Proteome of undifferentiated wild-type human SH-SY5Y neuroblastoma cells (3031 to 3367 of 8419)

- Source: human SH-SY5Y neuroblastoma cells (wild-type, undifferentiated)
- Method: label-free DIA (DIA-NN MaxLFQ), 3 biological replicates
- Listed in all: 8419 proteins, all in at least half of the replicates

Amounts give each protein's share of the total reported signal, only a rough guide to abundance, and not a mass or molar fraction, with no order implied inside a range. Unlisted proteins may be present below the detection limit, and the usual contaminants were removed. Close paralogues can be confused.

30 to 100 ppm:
- AAAS (Aladin)
- AARS2 (Alanine--tRNA ligase, mitochondrial)
- AATF (Protein AATF)
- ABCB7 (Iron-sulfur clusters transporter ABCB7, mitochondrial)
- ACAA1 (3-ketoacyl-CoA thiolase, peroxisomal)
- ACAD8 (Isobutyryl-CoA dehydrogenase, mitochondrial)
- ACAP2 (Arf-GAP with coiled-coil, ANK repeat and PH domain-containing protein 2)
- ACTR5 (Actin-related protein 5)
- AEBP1 (Adipocyte enhancer-binding protein 1)
- ALAD (Delta-aminolevulinic acid dehydratase)
- AMDHD2 (N-acetylglucosamine-6-phosphate deacetylase)
- ANAPC7 (Anaphase-promoting complex subunit 7)
- ANO10 (Anoctamin-10)
- ANXA3 (Annexin A3)
- APIP (Methylthioribulose-1-phosphate dehydratase)
- APP (Amyloid-beta precursor protein)
- ARFGAP3 (ADP-ribosylation factor GTPase-activating protein 3)
- ARHGAP35 (Rho GTPase-activating protein 35)
- ARHGEF40 (Rho guanine nucleotide exchange factor 40)
- ARHGEF7 (Rho guanine nucleotide exchange factor 7)
- ARID1A (AT-rich interactive domain-containing protein 1A)
- AS3MT (Arsenite methyltransferase)
- ASCC2 (Activating signal cointegrator 1 complex subunit 2)
- ATG16L1 (Autophagy-related protein 16-1)
- ATG7 (Ubiquitin-like modifier-activating enzyme ATG7)
- ATL1 (Atlastin-1)
- AURKAIP1 (Small ribosomal subunit protein mS38)
- AXL (Tyrosine-protein kinase receptor UFO)
- B4GALT1 (Beta-1,4-galactosyltransferase 1)
- BCR (Breakpoint cluster region protein)
- BCS1L (Mitochondrial chaperone BCS1)
- BIN1 (Myc box-dependent-interacting protein 1)
- BRAT1 (Integrator complex assembly factor BRAT1)
- BRCC3 (Lys-63-specific deubiquitinase BRCC36)
- BSCL2 (Seipin)
- BTAF1 (TATA-binding protein-associated factor 172)
- C9orf78 (Splicing factor C9orf78)
- CACNA2D1 (Voltage-dependent calcium channel subunit alpha-2/delta-1)
- CAPN7 (Calpain-7)
- CASP2 (Caspase-2)
- CASP7 (Caspase-7)
- CC2D1B (Coiled-coil and C2 domain-containing protein 1B)
- CCDC51 (Mitochondrial potassium channel)
- CCDC71L (Coiled-coil domain-containing protein 71L)
- CCDC85A (Coiled-coil domain-containing protein 85A)
- CCNH (Cyclin-H)
- CDC23 (Cell division cycle protein 23 homolog)
- CDC27 (Cell division cycle protein 27 homolog)
- CDKN2AIP (CDKN2A-interacting protein)
- CGGBP1 (CGG triplet repeat-binding protein 1)
- CHAF1B (Chromatin assembly factor 1 subunit B)
- CHEK1 (Serine/threonine-protein kinase Chk1)
- CHM (Rab proteins geranylgeranyltransferase component A 1)
- CHMP3 (Charged multivesicular body protein 3)
- CLGN (Calmegin)
- CLNS1A (Methylosome subunit pICln)
- CMC1 (COX assembly mitochondrial protein homolog)
- CNST (Consortin)
- COA3 (Cytochrome c oxidase assembly factor 3 homolog, mitochondrial)
- COASY (Bifunctional coenzyme A synthase)
- COG1 (Conserved oligomeric Golgi complex subunit 1)
- COG5 (Conserved oligomeric Golgi complex subunit 5)
- COG8 (Conserved oligomeric Golgi complex subunit 8)
- COL4A1 (Collagen alpha-1(IV) chain)
- COL4A2 (Collagen alpha-2(IV) chain)
- COPS5 (COP9 signalosome complex subunit 5)
- CRYZL1 (Quinone oxidoreductase-like protein 1)
- CSNK2B (Casein kinase II subunit beta)
- CTDP1 (RNA polymerase II subunit A C-terminal domain phosphatase)
- CTTNBP2NL (CTTNBP2 N-terminal-like protein)
- CUTC (Copper homeostasis protein cutC homolog)
- DCTN2 (Dynactin subunit 2)
- DCUN1D1 (DCN1-like protein 1)
- DCUN1D5 (DCN1-like protein 5)
- DDRGK1 (DDRGK domain-containing protein 1)
- DDX31 (ATP-dependent DNA helicase DDX31)
- DDX41 (Probable ATP-dependent RNA helicase DDX41)
- DDX52 (Probable ATP-dependent RNA helicase DDX52)
- DFFA (DNA fragmentation factor subunit alpha)
- DHODH (Dihydroorotate dehydrogenase (quinone), mitochondrial)
- DHX36 (ATP-dependent DNA/RNA helicase DHX36)
- DIDO1 (Death-inducer obliterator 1)
- DNAAF10 (Dynein axonemal assembly factor 10)
- DNAJB4 (DnaJ homolog subfamily B member 4)
- DUSP12 (Dual specificity protein phosphatase 12)
- DUSP23 (Dual specificity protein phosphatase 23)
- EED (Polycomb protein EED)
- ELF1 (ETS-related transcription factor Elf-1)
- EML3 (Echinoderm microtubule-associated protein-like 3)
- EOGT (EGF domain-specific O-linked N-acetylglucosamine transferase)
- ERAP2 (Endoplasmic reticulum aminopeptidase 2)
- ERG28 (Ergosterol biosynthetic protein 28 homolog)
- ERGIC2 (Endoplasmic reticulum-Golgi intermediate compartment protein 2)
- ERI3 (ERI1 exoribonuclease 3)
- ETS1 (Protein C-ets-1)
- EXTL2 (Exostosin-like 2)
- FAM98A (Protein FAM98A)
- FASTKD5 (FAST kinase domain-containing protein 5, mitochondrial)
- FCHO2 (F-BAR domain only protein 2)
- FCHSD2 (F-BAR and double SH3 domains protein 2)
- FN3K (Fructosamine-3-kinase)
- FRG1 (Protein FRG1)
- FZD2 (Frizzled-2)
- GATAD2A (Transcriptional repressor p66-alpha)
- GATB (Glutamyl-tRNA(Gln) amidotransferase subunit B, mitochondrial)
- GDAP1 (Ganglioside-induced differentiation-associated protein 1)
- GGA1 (ADP-ribosylation factor-binding protein GGA1)
- GIT1 (ARF GTPase-activating protein GIT1)
- GLT8D1 (Glycosyltransferase 8 domain-containing protein 1)
- GOPC (Golgi-associated PDZ and coiled-coil motif-containing protein)
- GPATCH4 (G patch domain-containing protein 4)
- GPHN (Gephyrin)
- GSK3A (Glycogen synthase kinase-3 alpha)
- GSTK1 (Glutathione S-transferase kappa 1)
- GTF2E2 (Transcription initiation factor IIE subunit beta)
- GTF3C4 (General transcription factor 3C polypeptide 4)
- GTSE1 (G2 and S phase-expressed protein 1)
- GUK1 (Guanylate kinase)
- GUSB (Beta-glucuronidase)
- GYG1 (Glycogenin-1)
- HEATR6 (HEAT repeat-containing protein 6)
- HIF1AN (Hypoxia-inducible factor 1-alpha inhibitor)
- HSD17B8 ((3R)-3-hydroxyacyl-CoA dehydrogenase)
- HSF1 (Heat shock factor protein 1)
- HSP90AA4P (Putative heat shock protein HSP 90-alpha A4)
- HTRA2 (Serine protease HTRA2, mitochondrial)
- IMPACT (Protein IMPACT)
- IRF2BPL (Probable E3 ubiquitin-protein ligase IRF2BPL)
- IRS2 (Insulin receptor substrate 2)
- KAT7 (Histone acetyltransferase KAT7)
- KCNMA1 (Calcium-activated potassium channel subunit alpha-1)
- KCTD10 (BTB/POZ domain-containing adapter for CUL3-mediated RhoA degradation protein 3)
- KGD4 (Alpha-ketoglutarate dehydrogenase component 4)
- KIF13B (Kinesin-like protein KIF13B)
- KIF4A (Chromosome-associated kinesin KIF4A)
- LARP1B (La-related protein 1B)
- LEO1 (RNA polymerase-associated protein LEO1)
- LHPP (Phospholysine phosphohistidine inorganic pyrophosphate phosphatase)
- LIG3 (DNA ligase 3)
- LMOD1 (Leiomodin-1)
- LNPK (Endoplasmic reticulum junction formation protein lunapark)
- LPCAT1 (Lysophosphatidylcholine acyltransferase 1)
- LRWD1 (Leucine-rich repeat and WD repeat-containing protein 1)
- LZTFL1 (Leucine zipper transcription factor-like protein 1)
- MAD1L1 (Mitotic spindle assembly checkpoint protein MAD1)
- MAP2K4 (Dual specificity mitogen-activated protein kinase kinase 4)
- MAP2K6 (Dual specificity mitogen-activated protein kinase kinase 6)
- MAP7D3 (MAP7 domain-containing protein 3)
- MAPK9 (Mitogen-activated protein kinase 9)
- MCCC1 (Methylcrotonoyl-CoA carboxylase subunit alpha, mitochondrial)
- MCMBP (Mini-chromosome maintenance complex-binding protein)
- MECR (Enoyl-[acyl-carrier-protein] reductase, mitochondrial)
- MED14 (Mediator of RNA polymerase II transcription subunit 14)
- METTL5 (rRNA N(6)-adenosine-methyltransferase METTL5)
- MICAL3 ([F-actin]-monooxygenase MICAL3)
- MICALL2 (MICAL-like protein 2)
- MIPEP (Mitochondrial intermediate peptidase)
- MMS19 (MMS19 nucleotide excision repair protein homolog)
- MMTAG2 (Multiple myeloma tumor-associated protein 2)
- MMUT (Methylmalonyl-CoA mutase, mitochondrial)
- MPHOSPH10 (U3 small nucleolar ribonucleoprotein protein MPP10)
- MRI1 (Methylthioribose-1-phosphate isomerase)
- MRPL40 (Large ribosomal subunit protein mL40)
- MRPS12 (Small ribosomal subunit protein uS12m)
- MRPS21 (Small ribosomal subunit protein bS21m)
- MSTO1 (Protein misato homolog 1)
- MYADM (Myeloid-associated differentiation marker)
- MYD88 (Myeloid differentiation primary response protein MyD88)
- MYL6B (Myosin light chain 6B)
- NACAD (NAC-alpha domain-containing protein 1)
- NACC1 (Nucleus accumbens-associated protein 1)
- NAPG (Gamma-soluble NSF attachment protein)
- NCDN (Neurochondrin)
- NDUFA2 (NADH dehydrogenase [ubiquinone] 1 alpha subcomplex subunit 2)
- NECTIN2 (Nectin-2)
- NEDD1 (Protein NEDD1)
- NFIB (Nuclear factor 1 B-type)
- NFKB1 (Nuclear factor NF-kappa-B p105 subunit)
- NFS1 (Cysteine desulfurase)
- NGDN (Neuroguidin)
- NLE1 (Notchless protein homolog 1)
- NMRAL1 (NmrA-like family domain-containing protein 1)
- NOL9 (Polynucleotide 5'-hydroxyl-kinase NOL9)
- NPC1 (NPC intracellular cholesterol transporter 1)
- NR3C1 (Glucocorticoid receptor)
- NRF1 (Nuclear respiratory factor 1)
- NSD2 (Histone-lysine N-methyltransferase NSD2)
- NSUN4 (5-cytosine rRNA methyltransferase NSUN4)
- NSUN6 (tRNA (cytosine(72)-C(5))-methyltransferase NSUN6)
- NT5C3B (7-methylguanosine phosphate-specific 5'-nucleotidase)
- NT5DC3 (5'-nucleotidase domain-containing protein 3)
- NUBP2 (Cytosolic Fe-S cluster assembly factor NUBP2)
- NUF2 (Kinetochore protein Nuf2)
- NUMB (Protein numb homolog)
- NUP58 (Nucleoporin p58/p45)
- ORC2 (Origin recognition complex subunit 2)
- OTULIN (Ubiquitin thioesterase otulin)
- PALM (Paralemmin-1)
- PALS2 (Protein PALS2)
- PCBP4 (Poly(rC)-binding protein 4)
- PCYOX1L (Prenylcysteine oxidase 1-like)
- PDS5B (Sister chromatid cohesion protein PDS5 homolog B)
- PEF1 (Peflin)
- PEX3 (Peroxisomal biogenesis factor 3)
- PHRF1 (PHD and RING finger domain-containing protein 1)
- PI4K2A (Phosphatidylinositol 4-kinase type 2-alpha)
- PIGK (GPI-anchor transamidase)
- PIGS (GPI-anchor transamidase component PIGS)
- PIMREG (Protein PIMREG)
- PLK1 (Serine/threonine-protein kinase PLK1)
- PLXDC2 (Plexin domain-containing protein 2)
- POGZ (Pogo transposable element with ZNF domain)
- POLR1F (DNA-directed RNA polymerase I subunit RPA43)
- POLR3A (DNA-directed RNA polymerase III subunit RPC1)
- POLR3C (DNA-directed RNA polymerase III subunit RPC3)
- PPIL4 (Peptidyl-prolyl cis-trans isomerase-like 4)
- PPIP5K2 (Inositol hexakisphosphate and diphosphoinositol-pentakisphosphate kinase 2)
- PPP1R10 (Serine/threonine-protein phosphatase 1 regulatory subunit 10)
- PPWD1 (Peptidylprolyl isomerase domain and WD repeat-containing protein 1)
- PREPL (Prolyl endopeptidase-like)
- PRIM2 (DNA primase large subunit)
- PRP4K (Serine/threonine-protein kinase PRP4 homolog)
- PRPSAP2 (Phosphoribosyl pyrophosphate synthase-associated protein 2)
- PTGFRN (Prostaglandin F2 receptor negative regulator)
- PTPRE (Receptor-type tyrosine-protein phosphatase epsilon)
- PUM2 (Pumilio homolog 2)
- QSOX2 (Sulfhydryl oxidase 2)
- RAB22A (Ras-related protein Rab-22A)
- RAC3 (Ras-related C3 botulinum toxin substrate 3)
- RAD51 (DNA repair protein RAD51 homolog 1)
- RAP2B (Ras-related protein Rap-2b)
- RASA1 (Ras GTPase-activating protein 1)
- RASA3 (Ras GTPase-activating protein 3)
- RBBP4 (Histone-binding protein RBBP4)
- RBM12B (RNA-binding protein 12B)
- RBM15 (RNA-binding protein 15)
- RBM26 (RNA-binding protein 26)
- RBM27 (RNA-binding protein 27)
- RBM42 (RNA-binding protein 42)
- RBM5 (RNA-binding protein 5)
- RBMXL1 (RNA binding motif protein, X-linked-like-1)
- RCC1L (RCC1-like G exchanging factor-like protein)
- REXO4 (RNA exonuclease 4)
- RFC1 (Replication factor C subunit 1)
- RFT1 (Man(5)GlcNAc(2)-PP-dolichol translocation protein RFT1)
- RFX7 (DNA-binding protein RFX7)
- RHOT1 (Mitochondrial Rho GTPase 1)
- RIOX1 (Ribosomal oxygenase 1)
- RMND1 (Required for meiotic nuclear division protein 1 homolog)
- RNF25 (E3 ubiquitin-protein ligase RNF25)
- RNF31 (E3 ubiquitin-protein ligase RNF31)
- ROR1 (Inactive tyrosine-protein kinase transmembrane receptor ROR1)
- RRAGA (Ras-related GTP-binding protein A)
- RSRC2 (Arginine/serine-rich coiled-coil protein 2)
- SARM1 (NAD(+) hydrolase SARM1)
- SBNO1 (Protein strawberry notch homolog 1)
- SCD5 (Stearoyl-CoA desaturase 5)
- SCLY (Selenocysteine lyase)
- SDF4 (45 kDa calcium-binding protein)
- SETD3 (Actin-histidine N-methyltransferase)
- SH3BGRL2 (SH3 domain-binding glutamic acid-rich-like protein 2)
- SHMT1 (Serine hydroxymethyltransferase, cytosolic)
- SHOC2 (Leucine-rich repeat protein SHOC-2)
- SLC27A6 (Long-chain fatty acid transport protein 6)
- SLC44A1 (Choline transporter-like protein 1)
- SLC4A1AP (Kanadaptin)
- SLC5A6 (Sodium-dependent multivitamin transporter)
- SLC7A1 (High affinity cationic amino acid transporter 1)
- SLX9 (Ribosome biogenesis protein SLX9 homolog)
- SMAP2 (Stromal membrane-associated protein 2)
- SMPD4 (Sphingomyelin phosphodiesterase 4)
- SMURF1 (E3 ubiquitin-protein ligase SMURF1)
- SNRNP27 (U4/U6.U5 small nuclear ribonucleoprotein 27 kDa protein)
- SNX4 (Sorting nexin-4)
- SPAG5 (Sperm-associated antigen 5)
- STAG1 (Cohesin subunit SA-1)
- STBD1 (Starch-binding domain-containing protein 1)
- STK17A (Serine/threonine-protein kinase 17A)
- STRIP1 (Striatin-interacting protein 1)
- STRN4 (Striatin-4)
- SUGP1 (SURP and G-patch domain-containing protein 1)
- SV2A (Synaptic vesicle glycoprotein 2A)
- SYNGR3 (Synaptogyrin-3)
- SYT1 (Synaptotagmin-1)
- TARS2 (Threonine--tRNA ligase, mitochondrial)
- TCF25 (Ribosome quality control complex subunit TCF25)
- TEX2 (Testis-expressed protein 2)
- TFIP11 (Tuftelin-interacting protein 11)
- TGOLN2 (Trans-Golgi network integral membrane protein 2)
- THBS3 (Thrombospondin-3)
- THOC1 (THO complex subunit 1)
- TLN2 (Talin-2)
- TMEM132A (Transmembrane protein 132A)
- TMEM160 (Transmembrane protein 160)
- TMEM181 (Transmembrane protein 181)
- TMEM192 (Transmembrane protein 192)
- TMEM201 (Transmembrane protein 201)
- TMEM209 (Transmembrane protein 209)
- TMEM30A (Cell cycle control protein 50A)
- TMTC3 (Protein O-mannosyl-transferase TMTC3)
- TOM1L1 (TOM1-like protein 1)
- TOPBP1 (DNA topoisomerase 2-binding protein 1)
- TOR3A (Torsin-3A)
- TRAPPC1 (Trafficking protein particle complex subunit 1)
- TRAPPC2L (Trafficking protein particle complex subunit 2-like protein)
- TRAPPC5 (Trafficking protein particle complex subunit 5)
- TRIM22 (E3 ubiquitin-protein ligase TRIM22)
- TRIM65 (E3 ubiquitin-protein ligase TRIM65)
- TSC2 (Tuberin)
- TSPAN6 (Tetraspanin-6)
- TSPYL4 (Testis-specific Y-encoded-like protein 4)
- TTI2 (TELO2-interacting protein 2)
- TUSC3 (Dolichyl-diphosphooligosaccharide--protein glycosyltransferase subunit TUSC3)
- UBA5 (Ubiquitin-like modifier-activating enzyme 5)
- UBE2G1 (Ubiquitin-conjugating enzyme E2 G1)
- UBE4A (Ubiquitin conjugation factor E4 A)
- UBR5 (E3 ubiquitin-protein ligase UBR5)
- UNC119B (Protein unc-119 homolog B)
- UPP1 (Uridine phosphorylase 1)
- UTP20 (Small subunit processome component 20 homolog)
- VPS33B (Vacuolar protein sorting-associated protein 33B)
- VPS36 (Vacuolar protein-sorting-associated protein 36)
- VPS41 (Vacuolar protein sorting-associated protein 41 homolog)
- VPS51 (Vacuolar protein sorting-associated protein 51 homolog)
- VTI1B (Vesicle transport through interaction with t-SNAREs homolog 1B)
- WASF1 (Actin-binding protein WASF1)
- WASHC5 (WASH complex subunit 5)
- WDR11 (WD repeat-containing protein 11)
- WDR33 (pre-mRNA 3' end processing protein WDR33)
- WDR70 (WD repeat-containing protein 70)
- WDR74 (WD repeat-containing protein 74)
- WNK1 (Serine/threonine-protein kinase WNK1)
- WTAP (Pre-mRNA-splicing regulator WTAP)
- YIPF3 (Protein YIPF3)
- ZC3H11A (Zinc finger CCCH domain-containing protein 11A)
- ZC3H7B (Zinc finger CCCH domain-containing protein 7B)
- ZNF281 (Zinc finger protein 281)